Membrane-enriched fraction of Synechocystis sp. PCC 6803 after 7 days in 4% NaCl versus NaCl-free medium

Salt acclimation in Synechocystis sp. PCC 6803 involves synthesis of the compatible solute glucosylglycerol (GG), its re-uptake by the Ggt ABC transporter, and adjustments in ion and water movement across membranes. Cultures grown for a week in BG11 with 4% NaCl were compared with NaCl-free cultures. Membranes were pelleted at high speed and washed with high-salt and high-pH buffers before analysis.

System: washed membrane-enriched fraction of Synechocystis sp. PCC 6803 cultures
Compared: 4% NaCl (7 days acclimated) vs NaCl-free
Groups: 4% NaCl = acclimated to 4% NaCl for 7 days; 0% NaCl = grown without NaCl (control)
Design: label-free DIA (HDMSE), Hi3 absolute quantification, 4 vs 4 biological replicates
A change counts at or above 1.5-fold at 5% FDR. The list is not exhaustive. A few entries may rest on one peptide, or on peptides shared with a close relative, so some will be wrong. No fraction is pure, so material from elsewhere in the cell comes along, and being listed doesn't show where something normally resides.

Of 1603 proteins compared, 163 were higher and 148 lower in “4% NaCl” than in “0% NaCl”.

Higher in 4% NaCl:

| gene | protein name | factor | same direction in |
| --- | --- | --- | --- |
| slr0639 | Uncharacterized MscS family protein slr0639 | 17x | 4/4 |
| sll1863 | Sll1863 protein | 12x | 4/4 |
| slr1396 | Slr1396 protein | 8.6x | 4/4 |
| slr0765 | Slr0765 protein | 8.2x | 4/4 |
| sll1862 | Sll1862 protein | 8.2x | 4/4 |
| sll1037 | Sll1037 protein | 8x | 4/4 |
| slr0786 | Methionine aminopeptidase B | 7.2x | 4/4 |
| sll1040 | Sll1040 protein | 6.9x | 4/4 |
| glpD | Glycerol-3-phosphate dehydrogenase | 6.6x | 4/4 |
| ggpS | Glucosylglycerol-phosphate synthase | 6.6x | 4/4 |
| ggtA | Osmoprotective compounds uptake ATP-binding protein GgtA | 5x | 4/4 |
| sll7064 | TIGR03984 family CRISPR-associated protein | 4.7x | 4/4 |
| slr1436 | Slr1436 protein | 4.3x | 4/4 |
| ggtD | Osmoprotective compounds uptake permease protein GgtD | 4.2x | 4/4 |
| slr1670 | Slr1670 protein | 4.1x | 4/4 |
| sll7067 | Cas10/Cmr2 second palm domain-containing protein | 3.8x | 4/4 |
| slr1162 | Slr1162 protein | 3.8x | 4/4 |
| sll1507 | Sll1507 protein | 3.6x | 4/4 |
| ggtB | Osmoprotective compounds-binding protein GgtB | 3.5x | 4/4 |
| slr1933 | dTDP-4-dehydrorhamnose 3,5-epimerase (EC 5.1.3.13) (Thymidine diphospho-4-keto-rhamnose 3,5-epimerase) | 3.5x | 4/4 |
| gloA | Probable lactoylglutathione lyase | 3.5x | 4/4 |
| slr1150 | Slr1150 protein | 3.3x | 4/4 |
| smpB | SsrA-binding protein | 3.2x | 4/4 |
| chlN | Light-independent protochlorophyllide reductase subunit N | 3.2x | 4/4 |
| slr1300 | Uncharacterized protein slr1300 | 3.1x | 4/4 |
| slr1257 | Slr1257 protein | 3.1x | 4/4 |
| chlL | Light-independent protochlorophyllide reductase iron-sulfur ATP-binding protein | 3.1x | 4/4 |
| txlA | Thiol:disulfide interchange protein TxlA homolog | 2.9x | 4/4 |
| tsaE | tRNA threonylcarbamoyladenosine biosynthesis protein TsaE | 2.9x | 4/4 |
| sll0185 | Sll0185 protein | 2.8x | 4/4 |
| sll7029 | Sll7029 protein | 2.8x | 4/4 |
| cmpA | Bicarbonate-binding protein CmpA | 2.8x | 4/4 |
| ssr2061 | Probable glutaredoxin ssr2061 | 2.8x | 4/4 |
| sll7065 | CRISPR type III-associated protein domain-containing protein | 2.8x | 4/4 |
| kaiC2 | Circadian clock protein KaiC2 | 2.8x | 4/4 |
| sll0723 | Sll0723 protein | 2.7x | 4/4 |
| rnhA | Ribonuclease HI | 2.7x | 4/4 |
| slr1319 | Iron(III) dicitrate transport system permease protein FecB | 2.7x | 4/4 |
| glpK | Glycerol kinase | 2.6x | 4/4 |
| ssl2667 | NifU protein | 2.5x | 4/4 |
| sll0361 | Sll0361 protein | 2.5x | 4/4 |
| sll1455 | Sll1455 protein | 2.5x | 4/4 |
| sll0528 | Putative zinc metalloprotease sll0528 | 2.4x | 4/4 |
| sll0045 | Sucrose phosphate synthase | 2.4x | 4/4 |
| stpA | Glucosylglycerol-phosphate phosphatase | 2.4x | 4/4 |
| slr0280 | Slr0280 protein | 2.4x | 4/4 |
| slr1266 | Slr1266 protein | 2.3x | 4/4 |
| slr1237 | Cytosine deaminase | 2.3x | 4/4 |
| sll0149 | Sll0149 protein | 2.3x | 4/4 |
| slr1161 | Slr1161 protein | 2.2x | 4/4 |
| murF | UDP-N-acetylmuramoyl-tripeptide--D-alanyl-D-alanine ligase | 2.2x | 4/4 |
| sll7066 | CRISPR type III-associated protein domain-containing protein | 2.2x | 4/4 |
| sll1212 | GDP-mannose 4,6-dehydratase (EC 4.2.1.47) (GDP-D-mannose dehydratase) | 2.2x | 4/4 |
| dnaE-N | DNA polymerase III subunit alpha | 2.2x | 4/4 |
| nhaS2 | Na(+)/H(+) antiporter NhaS2 | 2.2x | 4/4 |
| sll1878 | ABC transporter | 2.2x | 4/4 |
| slr0303 | Slr0303 protein | 2.1x | 4/4 |
| msrA1 | Peptide methionine sulfoxide reductase MsrA 1 | 2.1x | 4/4 |
| hslO | 33 kDa chaperonin | 2.1x | 4/4 |
| slr0953 | Slr0953 protein | 2.1x | 4/4 |
| slr1428 | Slr1428 protein | 2x | 4/4 |
| mrgA | Protein MrgA | 2x | 4/4 |
| gltX | Glutamate--tRNA ligase | 2x | 4/4 |
| rpsT | Small ribosomal subunit protein bS20 | 2x | 4/4 |
| parC | DNA topoisomerase 4 subunit A | 1.9x | 4/4 |
| slr0502 | CobW protein | 1.9x | 4/4 |
| slr1053 | Slr1053 protein | 1.9x | 4/4 |
| hpf | Ribosome hibernation promotion factor | 1.9x | 4/4 |
| slr1535 | Slr1535 protein | 1.9x | 4/4 |
| slr1950 | Cation-transporting ATPase E1-E2 ATPase | 1.9x | 4/4 |
| sll1895 | Uncharacterized protein sll1895 | 1.8x | 4/4 |
| slr0769 | Slr0769 protein | 1.8x | 4/4 |
| sll0319 | Sll0319 protein | 1.8x | 4/4 |
| slr1239 | Pyridine nucleotide transhydrogenase alpha subunit | 1.8x | 4/4 |
| slr2019 | ABC transporter | 1.8x | 4/4 |
| slr1895 | Slr1895 protein | 1.8x | 4/4 |
| slr0697 | Slr0697 protein | 1.8x | 4/4 |
| sll0064 | Sll0064 protein | 1.8x | 4/4 |
| slr1739 | Photosystem II reaction center Psb28 protein | 1.8x | 4/4 |
| slr0168 | Slr0168 protein | 1.8x | 4/4 |
| mnmA | tRNA-specific 2-thiouridylase MnmA | 1.8x | 4/4 |
| ccmP | Carboxysome shell protein CcmP | 1.8x | 4/4 |
| slr0031 | Slr0031 protein | 1.8x | 4/4 |
| sll1217 | Sll1217 protein | 1.8x | 4/4 |
| slr0317 | Slr0317 protein | 1.8x | 4/4 |
| sll1884 | Sll1884 protein | 1.8x | 4/4 |
| hisS | Histidine--tRNA ligase | 1.8x | 4/4 |
| slr1240 | Slr1240 protein | 1.7x | 4/4 |
| slr1732 | Slr1732 protein | 1.7x | 4/4 |
| slr0804 | D-alanyl-D-alanine carboxypeptidase | 1.7x | 4/4 |
| sll1634 | Sll1634 protein | 1.7x | 4/4 |
| cpcF | Phycocyanin alpha phycocyanobilin lyase CpcF | 1.7x | 4/4 |
| slr1324 | Hybrid sensory kinase | 1.7x | 4/4 |
| slr0237 | Glycogen operon protein GlgX | 1.7x | 4/4 |
| slr1819 | Uncharacterized protein slr1819 | 1.7x | 4/4 |
| sll1258 | Sll1258 protein | 1.7x | 4/4 |
| pma1 | Cation-transporting ATPase pma1 | 1.7x | 4/4 |
| sll1624 | Regulatory components of sensory transduction system | 1.7x | 4/4 |
| slr0191 | Amidase enhancer | 1.7x | 4/4 |
| slr0889 | Uncharacterized protein slr0889 | 1.7x | 4/4 |
| mutS | DNA mismatch repair protein MutS | 1.7x | 4/4 |
| kaiA | Circadian clock oscillator protein KaiA | 1.7x | 4/4 |
| vipp1 | Membrane-associated protein Vipp1 | 1.7x | 4/4 |
| rpsM | Small ribosomal subunit protein uS13 | 1.7x | 4/4 |
| sll1265 | Sll1265 protein | 1.7x | 4/4 |
| rsmH | Ribosomal RNA small subunit methyltransferase H | 1.7x | 4/4 |
| phaB | Acetoacetyl-CoA reductase | 1.7x | 4/4 |
| ziaA | Zinc-transporting ATPase | 1.6x | 4/4 |
| ureG | Urease accessory protein UreG | 1.6x | 4/4 |
| slr1513 | Membrane-associated protein slr1513 | 1.6x | 4/4 |
| slr1263 | Slr1263 protein | 1.6x | 4/4 |
| slr6110 | Slr6110 protein | 1.6x | 4/4 |
| slr1434 | NAD(P) transhydrogenase subunit beta (EC 7.1.1.1) (Nicotinamide nucleotide transhydrogenase subunit beta) | 1.6x | 4/4 |
| slr0689 | Slr0689 protein | 1.6x | 4/4 |
| sll0615 | GDT1-like protein sll0615 | 1.6x | 4/4 |
| rpsL | Small ribosomal subunit protein uS12 | 1.6x | 4/4 |
| slr1971 | Slr1971 protein | 1.6x | 4/4 |
| bipA | Large ribosomal subunit assembly factor BipA | 1.6x | 4/4 |
| rpsH | Small ribosomal subunit protein uS8 | 1.6x | 4/4 |
| apt | Adenine phosphoribosyltransferase | 1.6x | 4/4 |
| mtnA | Methylthioribose-1-phosphate isomerase | 1.6x | 4/4 |
| sll1118 | UPF0145 protein sll118 | 1.6x | 4/4 |
| sll0833 | OppC in a binding protein-dependent transport system | 1.6x | 4/4 |
| slr1740 | Extracellular solute-binding protein | 1.6x | 4/4 |
| chlI | Magnesium-chelatase subunit ChlI | 1.6x | 4/4 |
| rpsP | Small ribosomal subunit protein bS16 | 1.6x | 4/4 |
| tal | Transaldolase | 1.6x | 4/4 |
| slr0590 | Slr0590 protein | 1.6x | 4/4 |
| slr1177 | Slr1177 protein | 1.6x | 4/4 |
| sll1459 | Putative 5'-nucleotidase alr3139 | 1.6x | 4/4 |
| sll0016 | Membrane-bound lytic transglycosylase A | 1.6x | 4/4 |
| slr0309 | Uncharacterized methyltransferase slr0309 | 1.6x | 4/4 |
| nhaS5 | Na(+)/H(+) antiporter NhaS5 | 1.6x | 4/4 |
| gpx1 | Hydroperoxy fatty acid reductase gpx1 | 1.6x | 4/4 |
| narB | Nitrate reductase | 1.6x | 4/4 |
| slr1533 | Slr1533 protein | 1.6x | 4/4 |
| rnc2 | Ribonuclease 3 2 | 1.6x | 4/4 |
| slr0864 | ABC transporter | 1.5x | 4/4 |
| slr0651 | Slr0651 protein | 1.5x | 4/4 |
| slr1261 | Uncharacterized protein slr1261 | 1.5x | 4/4 |
| sll1532 | Sll1532 protein | 1.5x | 4/4 |
| sll0828 | Putative amidase | 1.5x | 4/4 |
| rpsF | Small ribosomal subunit protein bS6 | 1.5x | 4/4 |
| slr0257 | Carboxyl-terminal protease | 1.5x | 4/4 |
| slr1362 | Slr1362 protein | 1.5x | 4/4 |
| slr0537 | Uncharacterized sugar kinase slr0537 | 1.5x | 4/4 |
| sll2008 | Processing protease | 1.5x | 4/4 |
| slr0876 | Slr0876 protein | 1.5x | 4/4 |
| slr1259 | Slr1259 protein | 1.5x | 4/4 |
| sll1222 | Sll1222 protein | 1.5x | 4/4 |
| sll5034 | Sll5034 protein | 1.5x | 4/4 |
| sll1089 | Sll1089 protein | 1.5x | 4/4 |
| sll1453 | Nitrate transport protein NrtD | 1.5x | 4/4 |
| pgi | Glucose-6-phosphate isomerase | 1.5x | 4/4 |
| slr1100 | Slr1100 protein | 1.5x | 4/4 |
| ssr1765 | UPF0150 protein ssr1765 | 1.5x | 4/4 |
| pyk1 | Pyruvate kinase 1 | 1.5x | 4/4 |
| rplD | Large ribosomal subunit protein uL4 | 1.5x | 4/4 |
| nrtC | Nitrate import ATP-binding protein NrtC | 1.5x | 4/4 |
| sll0055 | Processing protease | 1.5x | 4/4 |
| infC | Translation initiation factor IF-3 | 1.5x | 4/4 |
| desD | sn-1 linoleoyl-lipid 6-desaturase | 1.5x | 4/4 |
| tig | Trigger factor | 1.5x | 4/4 |

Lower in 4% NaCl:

| gene | description | factor | same direction in |
| --- | --- | --- | --- |
| sll0980 | Sll0980 protein | 6.3x | 4/4 |
| sll1009 | Iron-regulated protein | 6.2x | 4/4 |
| sll1514 | 16.6 kDa small heat shock protein, molecular chaperon | 5.1x | 4/4 |
| slr1505 | Slr1505 protein | 4.6x | 4/4 |
| sll1305 | Sll1305 protein | 4.6x | 4/4 |
| phaP | Phasin PhaP | 3.5x | 4/4 |
| sll1358 | Sll1358 protein | 3.4x | 4/4 |
| slr0721 | Malic enzyme | 3.3x | 4/4 |
| sll7085 | CRISPR type III-associated protein domain-containing protein | 3.2x | 4/4 |
| slr6042 | Slr6042 protein | 3.2x | 4/4 |
| slr1406 | Slr1406 protein | 3.1x | 4/4 |
| lepB2 | Probable signal peptidase I-2 | 3x | 4/4 |
| slr2032 | Ycf23 protein | 3x | 4/4 |
| ssl3364 | Ssl3364 protein | 2.8x | 4/4 |
| slr1110 | Slr1110 protein | 2.8x | 4/4 |
| sll1307 | Sll1307 protein | 2.7x | 4/4 |
| slr1853 | Slr1853 protein | 2.6x | 4/4 |
| slr0708 | Slr0708 protein | 2.6x | 4/4 |
| slr0818 | Slr0818 protein | 2.6x | 4/4 |
| bioU | (S)-8-amino-7-oxononanoate synthase BioU | 2.6x | 4/4 |
| cph1 | Phytochrome-like protein Cph1 | 2.5x | 4/4 |
| slr1857 | Glycogen operon protein GlgX | 2.5x | 4/4 |
| slr1855 | Slr1855 protein | 2.4x | 4/4 |
| sll1293 | Sll1293 protein | 2.4x | 4/4 |
| slr1076 | Slr1076 protein | 2.4x | 4/4 |
| sll1533 | Twitching mobility protein | 2.4x | 4/4 |
| slr0151 | Slr0151 protein | 2.3x | 4/4 |
| slr1859 | Anti-sigma factor antagonist | 2.3x | 4/4 |
| sll1708 | NarL subfamily | 2.3x | 4/4 |
| slr1070 | Slr1070 protein | 2.3x | 4/4 |
| folE | GTP cyclohydrolase 1 | 2.3x | 4/4 |
| slr0439 | Slr0439 protein | 2.2x | 4/4 |
| sll1913 | Sll1913 protein | 2.2x | 4/4 |
| slr7024 | Slr7024 protein | 2.2x | 4/4 |
| sll0023 | Sll0023 protein | 2.2x | 4/4 |
| frmA | S-(hydroxymethyl)glutathione dehydrogenase | 2.1x | 4/4 |
| sll0572 | Sll0572 protein | 2.1x | 4/4 |
| slr0427 | CinA-like protein | 2.1x | 4/4 |
| slr0146 | Slr0146 protein | 2.1x | 4/4 |
| sll0790 | Sensory transduction histidine kinase | 2.1x | 4/4 |
| sll0230 | UPF0045 protein sll0230 | 2.1x | 4/4 |
| sll7087 | CRISPR type III-associated protein domain-containing protein | 2.1x | 4/4 |
| argH | Argininosuccinate lyase | 2.1x | 4/4 |
| icfG | Protein IcfG | 2x | 4/4 |
| slr1686 | Slr1686 protein | 2x | 4/4 |
| sll1129 | 2-hydroxy-6-oxohepta-2,4-dienoate hydrolase | 2x | 4/4 |
| slr1208 | Short-chain alcohol dehydrogenase family | 2x | 4/4 |
| slr0260 | Cob(I)alamin adenosyltransferase | 2x | 4/4 |
| sll0752 | Sll0752 protein | 2x | 4/4 |
| slr1788 | Slr1788 protein | 2x | 4/4 |
| sll1534 | Sll1534 protein | 2x | 4/4 |
| sll0923 | Exopolysaccharide export protein | 1.9x | 4/4 |
| sll1555 | Hybrid sensory kinase | 1.9x | 4/4 |
| slr1109 | Erythroid ankyrin | 1.9x | 4/4 |
| ppsA | Phosphoenolpyruvate synthase | 1.9x | 4/4 |
| slr2053 | Slr2053 protein | 1.9x | 4/4 |
| slr6044 | Slr6044 protein | 1.9x | 4/4 |
| sll1054 | Sll1054 protein | 1.9x | 4/4 |
| sll0871 | Sll0871 protein | 1.9x | 4/4 |
| sll1142 | Sll1142 protein | 1.9x | 4/4 |
| slr1768 | Slr1768 protein | 1.9x | 4/4 |
| proC | Pyrroline-5-carboxylate reductase | 1.9x | 4/4 |
| pdxJ | Pyridoxine 5'-phosphate synthase | 1.9x | 4/4 |
| slr1438 | Slr1438 protein | 1.8x | 4/4 |
| sll0068 | Sll0068 protein | 1.8x | 4/4 |
| sll1784 | Sll1784 protein | 1.8x | 4/4 |
| sll1151 | Sll1151 protein | 1.8x | 4/4 |
| ilvC | Ketol-acid reductoisomerase (NADP(+)) | 1.8x | 4/4 |
| sll0071 | Sll0071 protein | 1.8x | 4/4 |
| pyrC' | Probable dihydroorotase-like protein | 1.8x | 4/4 |
| slr0596 | Creatinine amidohydrolase (EC 3.5.2.10) | 1.8x | 4/4 |
| slr1071 | Slr1071 protein | 1.8x | 4/4 |
| ccmN | Carboxysome assembly protein CcmN | 1.8x | 4/4 |
| slr1852 | Slr1852 protein | 1.8x | 4/4 |
| sll7089 | CRISPR-associated RAMP Cmr3 | 1.8x | 4/4 |
| purF | Amidophosphoribosyltransferase | 1.8x | 4/4 |
| slr1101 | Universal stress protein Slr1101 | 1.8x | 4/4 |
| sll0043 | CheA like protein | 1.7x | 4/4 |
| slr1102 | Slr1102 protein | 1.7x | 4/4 |
| slr0147 | Slr0147 protein | 1.7x | 4/4 |
| slr1610 | Slr1610 protein | 1.7x | 4/4 |
| spkC | Serine/threonine-protein kinase C | 1.7x | 4/4 |
| rbcR | Probable RuBisCO transcriptional regulator | 1.7x | 4/4 |
| sll1135 | Sll1135 protein | 1.7x | 4/4 |
| slr1681 | Slr1681 protein | 1.7x | 4/4 |
| slr1603 | Slr1603 protein | 1.7x | 4/4 |
| hisD | Histidinol dehydrogenase | 1.7x | 4/4 |
| sll1334 | Sll1334 protein | 1.7x | 4/4 |
| fni | Isopentenyl-diphosphate delta-isomerase | 1.7x | 4/4 |
| slr1818 | Slr1818 protein | 1.7x | 4/4 |
| slr1577 | Segregation and condensation protein B | 1.7x | 4/4 |
| slr1506 | Slr1506 protein | 1.7x | 4/4 |
| slr1043 | Slr1043 protein | 1.7x | 4/4 |
| rub | Rubredoxin | 1.7x | 4/4 |
| ribD | Riboflavin biosynthesis protein RibD | 1.7x | 4/4 |
| sll1981 | Acetolactate synthase | 1.7x | 4/4 |
| bfrB | Bacterioferritin BfrB | 1.7x | 4/4 |
| sigC | Probable RNA polymerase sigma-C factor | 1.7x | 4/4 |
| slr0144 | Slr0144 protein | 1.7x | 4/4 |
| hemE | Uroporphyrinogen decarboxylase | 1.7x | 4/4 |
| slr1666 | Pleiotropic regulatory protein | 1.7x | 4/4 |
| sll1665 | Sll1665 protein | 1.7x | 4/4 |
| pepA | Probable cytosol aminopeptidase | 1.7x | 4/4 |
| ccmL | Carboxysome shell vertex protein CcmL | 1.6x | 4/4 |
| slr1063 | Slr1063 protein | 1.6x | 4/4 |
| slr1413 | Slr1413 protein | 1.6x | 4/4 |
| sll0044 | Sll0044 protein | 1.6x | 4/4 |
| slr0806 | Slr0806 protein | 1.6x | 4/4 |
| sll0829 | Uncharacterized methyltransferase sll0829 | 1.6x | 4/4 |
| slr1415 | Slr1415 protein | 1.6x | 4/4 |
| sll5079 | Sll5079 protein | 1.6x | 4/4 |
| slr2043 | Periplasmic binding protein component of an ABC type zinc uptake transporter | 1.6x | 4/4 |
| slr0007 | Slr0007 protein | 1.6x | 4/4 |
| sll1662 | Prephenate dehydratase (PDT) (EC 4.2.1.51) | 1.6x | 4/4 |
| slr2004 | Slr2004 protein | 1.6x | 4/4 |
| slr0730 | Slr0730 protein | 1.6x | 4/4 |
| sll0260 | UPF0053 protein sll0260 | 1.6x | 4/4 |
| sll1938 | Sll1938 protein | 1.6x | 4/4 |
| slr2070 | Slr2070 protein | 1.6x | 4/4 |
| sll1687 | Sll1687 protein | 1.6x | 4/4 |
| ispF | 2-C-methyl-D-erythritol 2,4-cyclodiphosphate synthase | 1.6x | 4/4 |
| cphA | Cyanophycin synthetase | 1.6x | 4/4 |
| lepB1 | Probable signal peptidase I-1 | 1.6x | 4/4 |
| slr1044 | Methyl-accepting chemotaxis protein | 1.6x | 4/4 |
| sll1367 | Sll1367 protein | 1.6x | 4/4 |
| slr0073 | Sensory transduction histidine kinase | 1.6x | 4/4 |
| groEL1 | Chaperonin GroEL 1 | 1.6x | 4/4 |
| sll1618 | Sll1618 protein | 1.6x | 4/4 |
| slr1275 | Slr1275 protein | 1.6x | 4/4 |
| ccmO | Carboxysome assembly protein CcmO | 1.6x | 4/4 |
| slr1958 | Slr1958 protein | 1.6x | 4/4 |
| ahcY | Adenosylhomocysteinase | 1.6x | 4/4 |
| slr1437 | Slr1437 protein | 1.6x | 4/4 |
| slr0575 | Thylakoid membrane protein slr0575 | 1.5x | 4/4 |
| slr2094 | D-fructose 1,6-bisphosphatase class 2/sedoheptulose 1,7-bisphosphatase | 1.5x | 4/4 |
| sll1271 | Sll1271 protein | 1.5x | 4/4 |
| slr0245 | Uncharacterized protein slr0245 | 1.5x | 4/4 |
| sll1388 | Universal stress protein Sll1388 | 1.5x | 4/4 |
| sll0042 | Methyl-accepting chemotaxis protein II | 1.5x | 4/4 |
| sll0040 | Sll0040 protein | 1.5x | 4/4 |
| sll0036 | Uncharacterized protein sll0036 | 1.5x | 4/4 |
| sll1109 | Sll1109 protein | 1.5x | 4/4 |
| slr1928 | Slr1928 protein | 1.5x | 4/4 |
| sll5128 | Uncharacterized protein | 1.5x | 4/4 |
| sll1559 | Soluble hydrogenase 42 kD subunit | 1.5x | 4/4 |
| slr1140 | 3-amino-5-hydroxybenzoic acid synthase | 1.5x | 4/4 |
| hypB | Hydrogenase maturation factor HypB | 1.5x | 4/4 |
| slr1983 | Regulatory components of sensory transduction system | 1.5x | 4/4 |

Three subunits of the GG uptake transporter, GgtA, GgtB and GgtD, increase between 3.5- and 5-fold, and the MscS-family mechanosensitive channel Slr0639 shows the largest increase at 16.7-fold. GG-phosphate synthase and glycerol-3-phosphate dehydrogenase also rise in this fraction.